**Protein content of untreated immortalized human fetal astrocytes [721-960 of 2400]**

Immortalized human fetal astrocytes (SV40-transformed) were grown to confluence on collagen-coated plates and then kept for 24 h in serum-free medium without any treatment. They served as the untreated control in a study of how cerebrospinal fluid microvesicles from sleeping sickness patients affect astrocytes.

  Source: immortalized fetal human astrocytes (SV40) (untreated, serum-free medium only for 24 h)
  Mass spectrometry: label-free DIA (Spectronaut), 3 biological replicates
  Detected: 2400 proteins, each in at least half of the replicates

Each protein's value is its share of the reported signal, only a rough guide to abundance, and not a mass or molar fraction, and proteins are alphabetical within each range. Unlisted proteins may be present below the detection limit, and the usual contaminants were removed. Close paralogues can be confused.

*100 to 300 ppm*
gene name	protein name
ACTBL2	Beta-actin-like protein 2
ACTR1B	Beta-centractin
ACTR2	Actin-related protein 2
AHCYL1	S-adenosylhomocysteine hydrolase-like protein 1
AKR1A1	Aldo-keto reductase family 1 member A1
ALDH2	Aldehyde dehydrogenase, mitochondrial
ALYREF	THO complex subunit 4
ANXA4	Annexin A4
AP1M1	AP-1 complex subunit mu-1
AP2A1	AP-2 complex subunit alpha-1
AP2S1	AP-2 complex subunit sigma
API5	Apoptosis inhibitor 5
ARF4	ADP-ribosylation factor 4
ARHGAP1	Rho GTPase-activating protein 1
ARPC1A	Actin-related protein 2/3 complex subunit 1A
ARPC5	Actin-related protein 2/3 complex subunit 5
ATP5F1D	ATP synthase F(1) complex subunit delta, mitochondrial
ATP5F1E/ATP5F1EP2	ATP synthase F(1) complex subunit epsilon, mitochondrial
ATP5MG	ATP synthase F(0) complex subunit g, mitochondrial
ATP5PB	ATP synthase peripheral stalk subunit b, mitochondrial
ATP5PD	ATP synthase peripheral stalk subunit d, mitochondrial
ATXN2L	Ataxin-2-like protein
BAG3	BAG family molecular chaperone regulator 3
BLVRA	Biliverdin reductase A
BOLA2	BolA-like protein 2
CAST	Calpastatin
CBR3	Carbonyl reductase [NADPH] 3
CBX5	Chromobox protein homolog 5
CDK2	Cyclin-dependent kinase 2
CDV3	Protein CDV3 homolog
CHCHD3	MICOS complex subunit MIC19
CHORDC1	Cysteine and histidine-rich domain-containing protein 1
CNBP	CCHC-type zinc finger nucleic acid binding protein
CNN1	Calponin-1
CNP	2',3'-cyclic-nucleotide 3'-phosphodiesterase
COL1A1	Collagen alpha-1(I) chain
COLGALT1	Procollagen galactosyltransferase 1
COPG2	Coatomer subunit gamma-2
COX4I1	Cytochrome c oxidase subunit 4 isoform 1, mitochondrial
COX5B	Cytochrome c oxidase subunit 5B, mitochondrial
COX6B1	Cytochrome c oxidase subunit 6B1
CPSF6	Cleavage and polyadenylation specificity factor subunit 6
CRK	Adapter molecule crk
CSNK2B	Casein kinase II subunit beta
CTBP2	C-terminal-binding protein 2
DAZAP1	DAZ-associated protein 1
DBNL	Drebrin-like protein
DDAH1	N(G),N(G)-dimethylarginine dimethylaminohydrolase 1
DDAH2	Putative hydrolase DDAH2
DDX39B	Spliceosome RNA helicase DDX39B
DLAT	Dihydrolipoyllysine-residue acetyltransferase component of pyruvate dehydrogenase complex, mitochondrial
DLD	Dihydrolipoyl dehydrogenase, mitochondrial
DNAJA2	DnaJ homolog subfamily A member 2
DNAJC7	DnaJ homolog subfamily C member 7
DNAJC8	DnaJ homolog subfamily C member 8
DNM1L	Dynamin-1-like protein
DSTN	Destrin
EHD1	EH domain-containing protein 1
EIF3D	Eukaryotic translation initiation factor 3 subunit D
EIF3E	Eukaryotic translation initiation factor 3 subunit E
EIF3F	Eukaryotic translation initiation factor 3 subunit F
EIF4E	Eukaryotic translation initiation factor 4E
EIF5	Eukaryotic translation initiation factor 5
EPS8L2	Epidermal growth factor receptor kinase substrate 8-like protein 2
ETF1	Eukaryotic peptide chain release factor subunit 1
FABP5	Fatty acid-binding protein 5
FARSB	Phenylalanine--tRNA ligase beta subunit
FHL1	Four and a half LIM domains protein 1
FKBP9	Peptidyl-prolyl cis-trans isomerase FKBP9
FLII	Protein flightless-1 homolog
FN1	Fibronectin
GBE1	1,4-alpha-glucan-branching enzyme
GCN1	Stalled ribosome sensor GCN1
GFPT1	Glutamine--fructose-6-phosphate aminotransferase [isomerizing] 1
GLS	Glutaminase kidney isoform, mitochondrial
GNA11	Guanine nucleotide-binding protein subunit alpha-11
GNAS	Guanine nucleotide-binding protein G(s) subunit alpha isoforms short
GNL1	Guanine nucleotide-binding protein-like 1
GRB2	Growth factor receptor-bound protein 2
GRHPR	Glyoxylate reductase/hydroxypyruvate reductase
GRN	Progranulin
GSS	Glutathione synthetase
GSTM3	Glutathione S-transferase Mu 3
GTF2I	General transcription factor II-I
HDAC2	Histone deacetylase 2
HGS	Hepatocyte growth factor-regulated tyrosine kinase substrate
HNRNPA0	Heterogeneous nuclear ribonucleoprotein A0
HPRT1	Hypoxanthine-guanine phosphoribosyltransferase
HSD17B10	3-hydroxyacyl-CoA dehydrogenase type-2
IARS2	Isoleucine--tRNA ligase, mitochondrial
IDH3A	Isocitrate dehydrogenase [NAD] subunit alpha, mitochondrial
IGF2BP2	Insulin-like growth factor 2 mRNA-binding protein 2
ILK	Scaffold protein ILK
IPO5	Importin-5
ISYNA1	Inositol-3-phosphate synthase 1
ITGA5	Integrin alpha-5
KLC1	Kinesin light chain 1
KTN1	Kinectin
LANCL1	Glutathione S-transferase LANCL1
LRPAP1	Alpha-2-macroglobulin receptor-associated protein
LRRC59	Leucine-rich repeat-containing protein 59
LSM3	U6 snRNA-associated Sm-like protein LSm3
MACROH2A1	Core histone macro-H2A.1
MAD2L1	Mitotic spindle assembly checkpoint protein MAD2A
MAGOH/MAGOHB	Protein mago nashi homolog
MANF	Mesencephalic astrocyte-derived neurotrophic factor
MARCKS	Myristoylated alanine-rich C-kinase substrate
MARS1	Methionine--tRNA ligase, cytoplasmic
MAT2B	Methionine adenosyltransferase 2 subunit beta
ME2	NAD-dependent malic enzyme, mitochondrial
MPST	3-mercaptopyruvate sulfurtransferase
MSH6	DNA mismatch repair protein Msh6
MT-CO2	Cytochrome c oxidase subunit 2
MTA2	Metastasis-associated protein MTA2
NAMPT	Nicotinamide phosphoribosyltransferase
NCAPD2	Condensin complex subunit 1
NCAPH	Condensin complex subunit 2
NCEH1	Neutral cholesterol ester hydrolase 1
NCKAP1	Nck-associated protein 1
NDUFA4	Cytochrome c oxidase subunit NDUFA4
NHERF1	Na(+)/H(+) exchange regulatory cofactor NHE-RF1
NIBAN2	Protein Niban 2
NPC2	NPC intracellular cholesterol transporter 2
NSF	Vesicle-fusing ATPase
NSUN2	RNA cytosine C(5)-methyltransferase NSUN2
NUDC	Nuclear migration protein nudC
NUMA1	Nuclear mitotic apparatus protein 1
NUP155	Nuclear pore complex protein Nup155
OAT	Ornithine aminotransferase, mitochondrial
OGDH	2-oxoglutarate dehydrogenase complex component E1
OLA1	Obg-like ATPase 1
PABPC4	Polyadenylate-binding protein 4
PAFAH1B2	Platelet-activating factor acetylhydrolase IB subunit alpha2
PAK2	Serine/threonine-protein kinase PAK 2
PCNP	PEST proteolytic signal-containing nuclear protein
PDAP1	28 kDa heat- and acid-stable phosphoprotein
PDHB	Pyruvate dehydrogenase E1 component subunit beta, mitochondrial
PDLIM4	PDZ and LIM domain protein 4
PEA15	Astrocytic phosphoprotein PEA-15
PGM1	Phosphoglucomutase-1
PGRMC1	Membrane-associated progesterone receptor component 1
PLD3	5'-3' exonuclease PLD3
PLOD1	Procollagen-lysine,2-oxoglutarate 5-dioxygenase 1
PLS3	Plastin-3
POLD1	DNA polymerase delta catalytic subunit
PPA1	Inorganic pyrophosphatase
PPM1G	Protein phosphatase 1G
PPP1R12A	Protein phosphatase 1 regulatory subunit 12A
PPP3CA	Protein phosphatase 3 catalytic subunit alpha
PRPF6	Pre-mRNA-processing factor 6
PRPS1	Ribose-phosphate pyrophosphokinase 1
PSIP1	PC4 and SFRS1-interacting protein
PSMB2	Proteasome subunit beta type-2
PSMB4	Proteasome subunit beta type-4
PSMC3	26S proteasome regulatory subunit 6A
PSMD14	26S proteasome non-ATPase regulatory subunit 14
PSMD4	26S proteasome non-ATPase regulatory subunit 4
PSMD7	26S proteasome non-ATPase regulatory subunit 7
PSMD9	26S proteasome non-ATPase regulatory subunit 9
PSME2	Proteasome activator complex subunit 2
PTBP2	Polypyrimidine tract-binding protein 2
PTGR1	Prostaglandin reductase 1
PYGL	Glycogen phosphorylase, liver form
RAB14	Ras-related protein Rab-14
RAB32	Ras-related protein Rab-32
RAB8A	Ras-related protein Rab-8A
RALY	RNA-binding protein Raly
RANBP2	E3 SUMO-protein ligase RanBP2
RECQL	ATP-dependent DNA helicase Q1
RFC2	Replication factor C subunit 2
RFC4	Replication factor C subunit 4
RO60	RNA-binding protein RO60
RPL13A	Large ribosomal subunit protein uL13
RPL28	Large ribosomal subunit protein eL28
RPL9	Large ribosomal subunit protein uL6
S100A13	Protein S100-A13
SAP18	Histone deacetylase complex subunit SAP18
SART3	Spliceosome associated factor 3, U4/U6 recycling protein
SBDS	Ribosome maturation protein SBDS
SCARB2	Lysosome membrane protein 2
SEC61B	Protein transport protein Sec61 subunit beta
SEPTIN7	Septin-7
SERPINB8	Serpin B8
SF1	Splicing factor 1
SFXN1	Sideroflexin-1
SH3BGRL	Adapter SH3BGRL
SHMT1	Serine hydroxymethyltransferase, cytosolic
SKP1	S-phase kinase-associated protein 1
SLC25A4	ADP/ATP translocase 1
SLC7A5	Large neutral amino acids transporter small subunit 1
SMARCC2	SWI/SNF complex subunit SMARCC2
SMS	Spermine synthase
SNRNP70	U1 small nuclear ribonucleoprotein 70 kDa
SNRPA1	U2 small nuclear ribonucleoprotein A'
SNRPD1	Small nuclear ribonucleoprotein Sm D1
SNRPF	Small nuclear ribonucleoprotein F
SNX12	Sorting nexin-12
SRPRB	Signal recognition particle receptor subunit beta
STOML2	Stomatin-like protein 2, mitochondrial
STRAP	Serine-threonine kinase receptor-associated protein
SUB1	Activated RNA polymerase II transcriptional coactivator p15
SUGT1	Protein SGT1 homolog
SUMO1	Small ubiquitin-related modifier 1
SWAP70	Switch-associated protein 70
SYNCRIP	Heterogeneous nuclear ribonucleoprotein Q
TARDBP	TAR DNA-binding protein 43
TCERG1	Transcription elongation regulator 1
TFAM	Transcription factor A, mitochondrial
TFG	Protein TFG
THBS1	Thrombospondin-1
THOP1	Thimet oligopeptidase
TIA1	Cytotoxic granule associated RNA binding protein TIA1
TJP1	Tight junction protein 1
TJP2	Tight junction protein 2
TMOD3	Tropomodulin-3
TNKS1BP1	182 kDa tankyrase-1-binding protein
TP53BP1	TP53-binding protein 1
TPD52L2	Tumor protein D54
TPP2	Tripeptidyl-peptidase 2
TRA2B	Transformer-2 protein homolog beta
TSN	Translin
TWF1	Twinfilin-1
TWF2	Twinfilin-2
TXNL1	Thioredoxin-like protein 1
UBE2I	SUMO-conjugating enzyme UBC9
UBE2K	Ubiquitin-conjugating enzyme E2 K
UBE2M	NEDD8-conjugating enzyme Ubc12
UBE2V2	Ubiquitin-conjugating enzyme E2 variant 2
UNC45A	Protein unc-45 homolog A
UQCRC2	Cytochrome b-c1 complex subunit 2, mitochondrial
UQCRFS1	Cytochrome b-c1 complex subunit Rieske, mitochondrial
UROD	Uroporphyrinogen decarboxylase
VAPA	Vesicle-associated membrane protein-associated protein A
VDAC3	Non-selective voltage-gated ion channel VDAC3
VPS26A	Vacuolar protein sorting-associated protein 26A
VPS29	Vacuolar protein sorting-associated protein 29
VTA1	Vacuolar protein sorting-associated protein VTA1 homolog
WARS1	Tryptophan--tRNA ligase, cytoplasmic
YBX1	Y-box-binding protein 1
ZC3HAV1	Zinc finger CCCH-type antiviral protein 1